# RNA transcription, translation and transport factor protein (RTRAF), Homo sapiens (entries 1 to 245 of 981)

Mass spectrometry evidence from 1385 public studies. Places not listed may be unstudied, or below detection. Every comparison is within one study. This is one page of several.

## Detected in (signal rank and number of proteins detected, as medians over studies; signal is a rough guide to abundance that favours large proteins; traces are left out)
CHME3 cells | #51 of 3800 (1 study)
hESC-derived organoids | #220 of 7200 (1 study)
iPSC-derived neuronal cells | #230 of 7600 (1 study)
telencephalic organoids | #230 of 5900 (1 study)
neurons | #230 of 5800 (1 study)
double-positive cells | #240 of 5800 (1 study)
SNU-C5 cells | #340 of 8000 (1 study)
mobilized peripheral blood CD34+ cells | #350 of 8300 (1 study)
SNU-C5 cells (Homo sapiens with Escherichia coli) | #380 of 9100 (1 study)
stem cell-derived islets | #280 of 4700 (1 study)
MRC-5 cells (Homo sapiens with Simian adenovirus Y25 with Severe acute respiratory syndrome coronavirus 2) | #340 of 5900 (1 study)
2-cell embryo | #350 of 6100 (1 study)
SK-N-SH cells (Homo sapiens with Severe acute respiratory syndrome coronavirus 2) | #310 of 4600 (1 study)
leukemic stem/progenitor cells | #410 of 7800 (1 study)
HFFF2 cells (Homo sapiens with Human betaherpesvirus 5) | #390 of 6800 (1 study)
MCF7 and T47D cells | #420 of 7400 (1 study)
cancer cell lines | #420 of 6900 (2 studies, 230 to 600)
cultured adipocytes | #390 of 6000 (1 study)
germinal vesicle oocytes | #390 of 6000 (1 study)
TIG-3 cells | #410 of 6700 (1 study)
MEL202 R625G-DEG cells | #450 of 7900 (1 study)
blastocyst | #390 of 5800 (1 study)
neural progenitor cells | #400 of 5700 (5 studies, 250 to 810)
medulloblastoma | #470 of 7700 (2 studies, 410 to 520)
HFFF-TERT fibroblasts (Homo sapiens with human cytomegalovirus) | #410 of 5800 (1 study)
ACH-3P cells | #270 of 2600 (1 study)
SiHa cells (Homo sapiens with Human papillomavirus type 16) | #340 of 3900 (1 study)
Flp-In 293 cells | #490 of 7700 (1 study)
pancreatic neuroendocrine neoplasm | #470 of 7000 (1 study)
neural stem cells | #520 of 8400 (2 studies, 400 to 630)
AC16 cells (Homo sapiens with Severe acute respiratory syndrome coronavirus 2) | #380 of 4400 (1 study)
QBI-293 cells | #490 of 7000 (1 study)
luminal progenitor cells | #450 of 5800 (1 study)
medulloblastoma tumor | #540 of 8300 (1 study)
ChiPS4 cells | #370 of 3900 (1 study)
iPSC-derived dopaminergic neurons | #560 of 8800 (1 study)
SCaBER cells | #450 of 5400 (1 study)
HCA2 fibroblasts | #270 of 2000 (1 study)
BeWo b30 cells | #390 of 4000 (1 study)
1BR3-hTERT cells | #540 of 7400 (1 study)
aortic smooth muscle cells | #450 of 5300 (1 study)
naive T cells | #460 of 5400 (1 study)
MOLT-4 cells | #480 of 5600 (2 studies, 290 to 660)
SD-1 cells | #480 of 5700 (1 study)
HK-2 cells (Homo sapiens with Severe acute respiratory syndrome coronavirus 2) | #420 of 4300 (1 study)
MDA-MB-415 cells | #410 of 4000 (1 study)
Ewing sarcoma xenograft tumors (Homo sapiens with Mus musculus) | #500 of 5600 (1 study)
LP-1 cells | #610 of 8100 (1 study)
epithelial cells | #360 of 2900 (1 study)
iPSC-derived neural cells | #620 of 8300 (1 study)
KG-1 cells | #520 of 6000 (1 study)
WaGa cells (Homo sapiens with Merkel cell polyomavirus) | #440 of 4200 (1 study)
MRC-5 cells | #400 of 3500 (3 studies, 350 to 860)
CD34+ hematopoietic stem/progenitor cells | #570 of 7000 (1 study)
WM239A cells | #580 of 7200 (1 study)
HFF-1 cells (Homo sapiens with Monkeypox virus) | #380 of 3000 (1 study)
OV81.2 cells | #590 of 7200 (1 study)
dermal microvascular endothelial cells | #570 of 6700 (2 studies, 230 to 910)
endothelial colony forming cells | #640 of 8300 (1 study)
OVCAR-3 cells | #600 of 7300 (3 studies, 420 to 790)
HFFF2 cells | #580 of 6700 (1 study)
pancreatic β-like cell spheroids | #350 of 2400 (1 study)
PeTa cells | #440 of 3700 (1 study)
Jurkat cells | #540 of 5600 (19 studies, middle half 370 to 710)
SaOS-2 cells | #530 of 5400 (2 studies, 300 to 760)
low-grade serous ovarian carcinoma cell lines | #540 of 5500 (1 study)
memory T cells | #540 of 5500 (1 study)
OPM-2 cells | #660 of 8100 (1 study)
SNU-423 cells | #590 of 6600 (1 study)
kidney endothelial cells | #670 of 8500 (1 study)
RS4;11 cells | #560 of 5800 (1 study)
MDA-MB-436 cells | #300 of 1600 (1 study)
iPSC-derived cardiac cells | #610 of 6800 (1 study)
brain endothelial cells | #680 of 8500 (1 study)
cortical neurons | #340 of 2200 (1 study)
lentoid bodies | #690 of 8700 (1 study)
cardiac endothelial cells | #680 of 8400 (1 study)
ME-1 cells | #570 of 5800 (1 study)
DAOY cells | #580 of 5900 (2 studies, 440 to 720)
lung endothelial cells | #690 of 8500 (1 study)
liver endothelial cells | #690 of 8400 (1 study)
Hep3B2.1-7 cells | #610 of 6600 (1 study)
A549 cells (Homo sapiens with Influenza A virus) | #630 of 7100 (4 studies, 540 to 1400)
hTERT RPE-1 cells | #640 of 7100 (3 studies, 550 to 1100)
fibroblasts (Homo sapiens with human cytomegalovirus) | #620 of 6600 (1 study)
mesangial cells | #630 of 6800 (1 study)
gastric cancer cell lines | #660 of 7500 (1 study)
peripheral blood leukemia cells | #570 of 5600 (3 studies, 570 to 790)
blood outgrowth endothelial cells | #700 of 8300 (1 study)
urothelial cells (Homo sapiens with BK polyomavirus) | #670 of 7500 (1 study)
U1 cells (Homo sapiens with Human immunodeficiency virus 1) | #620 of 6400 (1 study)
colorectal cancer organoids | #610 of 6200 (3 studies, 390 to 640)
A549 cells (Homo sapiens with Influenza B virus) | #570 of 5300 (1 study)
peripheral blood AML blasts | #580 of 5500 (1 study)
iPSC-derived astrocytes (Homo sapiens with JC polyomavirus) | #680 of 7600 (1 study)
embryoid bodies | #660 of 7200 (1 study)
chronic lymphocytic leukemia cells | #480 of 3800 (3 studies, 420 to 700)
HUVEC-CS cells | #600 of 5900 (1 study)
SQ20B cells | #450 of 3200 (1 study)
skin-derived mast cells | #500 of 4100 (1 study)
neural retina | #220 of 810 (1 study)
LPS141 cells | #640 of 6600 (1 study)
fibroblasts (Homo sapiens with Human betaherpesvirus 5) | #660 of 6900 (1 study)
synovial fibroblasts | #510 of 4100 (2 studies, 310 to 720)
U2OS cells | #570 of 5000 (19 studies, middle half 450 to 710)
H9 embryonic stem cells | #540 of 4600 (1 study)
HEK293T cells (Homo sapiens with Severe acute respiratory syndrome coronavirus 2) | #580 of 5200 (1 study)
nasal mucosa | #510 of 4000 (1 study)
urothelial cells | #700 of 7500 (1 study)
cerebral organoids | #600 of 5400 (9 studies, middle half 360 to 660)
U937 cells | #600 of 5400 (6 studies, 360 to 970)
Ramos cells | #550 of 4500 (5 studies, 530 to 820)
coronary artery endothelial cells | #510 of 3900 (4 studies, 380 to 970)
OCI-Ly1 cells | #730 of 7900 (1 study)
NB1 cells | #750 of 8300 (2 studies, 690 to 810)
HMC3 cells | #740 of 8100 (2 studies, 410 to 1100)
induced pluripotent stem cells | #690 of 7000 (20 studies, middle half 500 to 940)
triple-negative breast cancer cells | #400 of 2300 (1 study)
Merkel cell carcinoma xenograft tumor (Homo sapiens with Mus musculus) | #860 of 11000 (1 study)
IMR-90 cells | #720 of 7500 (1 study)
retina | #540 of 4100 (2 studies, 450 to 620)
A549-ACE2 cells (Homo sapiens with Severe acute respiratory syndrome-related coronavirus) | #640 of 5700 (1 study)
HMy2.C1R cells | #740 of 7700 (1 study)
A549 cells (Homo sapiens with Human adenovirus C serotype 5) | #630 of 5600 (1 study)
diffuse intrinsic pontine glioma cells | #430 of 2600 (1 study)
skin organoid epidermis | #710 of 7100 (1 study)
CD34+ bone marrow cells | #540 of 4100 (1 study)
kidney tubular epithelial cells | #810 of 9200 (1 study)
H4 neuroglioma cells | #500 of 3500 (1 study)
MKL-1 cells (Homo sapiens with Merkel cell polyomavirus) | #540 of 3900 (1 study)
BJ fibroblasts | #430 of 2500 (1 study)
A549-ACE2 cells (Homo sapiens with Severe acute respiratory syndrome coronavirus 2) | #650 of 5700 (3 studies, 500 to 1100)
iPSC-derived cardiomyocyte differentiation culture | #570 of 4400 (1 study)
pancreatic duct-like organoids | #560 of 4200 (1 study)
LS180 cells | #900 of 11000 (1 study)
HEK293T cells | #630 of 5300 (46 studies, middle half 490 to 1100)
lymphoma cell lines | #830 of 9100 (1 study)
air-liquid interface bronchial epithelial cultures (Homo sapiens with Rhinovirus C) | #380 of 1900 (1 study)
NALM-6 cells | #790 of 8100 (1 study)
NCI-H929 cells | #810 of 8500 (1 study)
myoblasts (Homo sapiens with Zika virus) | #500 of 3300 (1 study)
teratoma | #510 of 3400 (1 study)
Ewing sarcoma cells | #750 of 7300 (1 study)
adipose-derived stem cells | #490 of 3100 (1 study)
liver sinusoidal endothelial cells | #730 of 6800 (1 study)
GAMG cells | #740 of 7000 (2 studies, 610 to 870)
HFFF-TERT fibroblasts (Homo sapiens with Vaccinia virus) | #740 of 6900 (2 studies, 470 to 1000)
A549-ACE2 cells | #670 of 5700 (3 studies, 500 to 1100)
BJ-5ta cells | #710 of 6400 (1 study)
HEL92.1.7 cells | #680 of 5800 (1 study)
NT2 cells | #700 of 6100 (2 studies, 640 to 760)
pluripotent stem cell-derived neurons | #570 of 4100 (1 study)
OMM2.5 cells | #520 of 3400 (1 study)
cartilage chondrocytes | #500 of 3100 (1 study)
HFFF-TERT fibroblasts | #750 of 6900 (2 studies, 470 to 1000)
iPS cells | #530 of 3400 (5 studies, 340 to 1000)
glioma stem cells | #770 of 7000 (3 studies, 690 to 1400)
SUM159PT cells | #680 of 5600 (6 studies, 500 to 1300)
thyroid gland | #590 of 4100 (2 studies)
Huh7 xenograft tumor (Homo sapiens with Mus musculus) | #610 of 4400 (1 study)
RPE1 cells | #570 of 3800 (4 studies, 450 to 1200)
MAST109 cells | #860 of 8700 (1 study)
aortic endothelial cells | #720 of 6100 (2 studies, 630 to 820)
VCaP cells | #730 of 6300 (2 studies, 540 to 930)
SeAx cells | #550 of 3500 (1 study)
SET-2 cells | #720 of 5900 (1 study)
NT2-D1 cells | #650 of 4800 (1 study)
colon cancer cells | #730 of 6100 (1 study)
renal proximal tubular epithelial cells (Homo sapiens with BK polyomavirus) | #810 of 7500 (1 study)
iPSC-derived midbrain dopaminergic neurons | #770 of 6800 (2 studies, 740 to 810)
JSQ-3 cells | #540 of 3300 (1 study)
Expi293F cells | #550 of 3400 (1 study)
LGG275 astrocytoma cells | #680 of 5300 (1 study)
HAP1 cells | #790 of 7000 (12 studies, middle half 550 to 1100)
breast cell lines | #460 of 2300 (1 study)
JHOC-5 cells | #780 of 6900 (2 studies, 780 to 790)
conventional CD4+ T cells | #520 of 3000 (1 study)
umbilical cord blood | #440 of 2200 (1 study)
Mast97 cells | #890 of 8700 (1 study)
organotypic epidermis | #780 of 6700 (1 study)
cultured cancer cells | #870 of 8300 (1 study)
U-87 MG cells | #820 of 7400 (3 studies, 410 to 930)
JeKo-1 cells | #720 of 5500 (1 study)
EBC-1 cells | #680 of 5000 (2 studies, 310 to 1000)
PC-3 cells | #740 of 5800 (10 studies, middle half 640 to 1000)
SCC-25 cells | #550 of 3300 (1 study)
renal proximal tubular epithelial cells | #850 of 7500 (1 study)
BE(2)-C cells | #720 of 5400 (2 studies, 410 to 1000)
HCC827 cells | #660 of 4500 (2 studies, 400 to 920)
MCF7-TR cells | #550 of 3100 (1 study)
MelJuSo cells | #700 of 5000 (2 studies, 470 to 930)
THP-1 macrophages (Homo sapiens with Vaccinia virus) | #840 of 7200 (1 study)
stem cell-derived cardiomyocyte aggregates | #620 of 4000 (1 study)
N/TERT keratinocytes | #680 of 4700 (1 study)
mesenchymal stem cells | #690 of 4800 (4 studies, 580 to 780)
internal thoracic artery endothelial cells | #550 of 3000 (1 study)
SH-SY5Y cells | #840 of 7100 (16 studies, middle half 690 to 970)
PSN1 cells | #940 of 8900 (1 study)
myospheres | #500 of 2500 (1 study)
OVCAR-8 cells | #780 of 6000 (3 studies, 710 to 1900)
BT-20 cells | #780 of 6000 (2 studies, 560 to 990)
A1847 cells | #660 of 4400 (1 study)
EOL-1 cells | #770 of 5900 (1 study)
UT-7 cells | #770 of 5900 (1 study)
NIH:OVCAR-3 cells | #710 of 4900 (1 study)
ovarian clear cell carcinoma cells | #790 of 6100 (1 study)
143B cells | #680 of 4500 (1 study)
SW1990 cells | #850 of 7000 (1 study)
T-REx-293 cells | #860 of 7100 (2 studies, 670 to 1000)
thymus | #560 of 3100 (1 study)
PL-21 cells | #780 of 5700 (1 study)
T-ALL cells | #710 of 4800 (2 studies, 630 to 790)
1321N1 cells | #1100 of 11000 (1 study)
A549-hACE2 cells | #840 of 6700 (1 study)
RD cells | #910 of 7700 (2 studies, 640 to 1200)
H4 cells | #740 of 5100 (1 study)
NCI-H2030 cells | #780 of 5600 (2 studies, 680 to 870)
umbilical vein endothelial cells | #760 of 5400 (5 studies, 270 to 1100)
SK-OV-3 cells | #610 of 3400 (6 studies, 220 to 920)
A549-hACE2 cells (Homo sapiens with Severe acute respiratory syndrome coronavirus 2) | #850 of 6700 (1 study)
PLB-985 cells | #800 of 5900 (1 study)
dermal lymphatic endothelial cells | #710 of 4600 (1 study)
pancreatic stellate cells | #550 of 2800 (2 studies, 520 to 580)
HEK293 cells | #760 of 5300 (52 studies, middle half 610 to 940)
intestinal epithelial cell monolayers | #780 of 5500 (1 study)
epidermis of skin equivalent | #640 of 3700 (1 study)
SK-N-BE(2) cells (Homo sapiens with Human alphaherpesvirus 3) | #790 of 5600 (1 study)
bone marrow stromal stem cells | #640 of 3700 (1 study)
iPSC-derived podocytes | #620 of 3400 (1 study)
KCNR cells | #990 of 8700 (1 study)
synovial membrane | #890 of 7000 (1 study)
SKOV3-IP1 cells | #850 of 6300 (1 study)
Caco-2 cells (Homo sapiens with Severe acute respiratory syndrome coronavirus 2) | #760 of 5100 (4 studies, 440 to 1100)
A673 cells | #830 of 5900 (2 studies, 800 to 860)
prostate cancer cells | #720 of 4500 (4 studies, 380 to 990)
KG-1a cells | #830 of 6000 (1 study)
HT-1080 cells | #880 of 6600 (4 studies, 660 to 1100)
HFF-1 cells | #740 of 4700 (4 studies, 410 to 1100)
293T cells | #800 of 5400 (2 studies, 510 to 1100)
HFFF-TERT fibroblasts (Homo sapiens with Human betaherpesvirus 5) | #910 of 7000 (2 studies, 850 to 970)
cultured breast cell line | #910 of 6900 (1 study)
iPSC-derived cardiomyocytes | #740 of 4600 (8 studies, middle half 630 to 900)
regulatory T cells | #610 of 3100 (1 study)
hepatic stellate cells | #880 of 6400 (1 study)
SGBS preadipocytes | #560 of 2600 (1 study)